## MAT2A, S-adenosylmethionine synthase in Callithrix jacchus

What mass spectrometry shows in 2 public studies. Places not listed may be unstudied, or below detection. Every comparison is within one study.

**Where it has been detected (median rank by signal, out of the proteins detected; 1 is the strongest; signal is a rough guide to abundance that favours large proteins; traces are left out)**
• testis  rank 1100 of 2500 (1 study)
• testicular peritubular cells  rank 1300 of 2200 (1 study)

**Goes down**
• immortalized marmoset testicular peritubular cells (iMKTPC) in culture | bleomycin (25 µg/ml, 24 h, analysed after 10 days) vs DMSO vehicle | 1.6-fold (n=4)